# 5567298 (Chromo domain-containing protein), Aedes aegypti

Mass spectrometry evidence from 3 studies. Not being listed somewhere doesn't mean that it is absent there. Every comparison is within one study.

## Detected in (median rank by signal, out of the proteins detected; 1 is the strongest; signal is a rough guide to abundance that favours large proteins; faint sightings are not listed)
- larva; #560 of 860 (1 study)
- testis (Aedes aegypti with Wolbachia pipientis); #1100 of 2400 (1 study)
- Aag-2 cells; #970 of 1400 (1 study)

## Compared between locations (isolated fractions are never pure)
- Aedes aegypti; early embryo vs testis: quantified only in testis (n=3)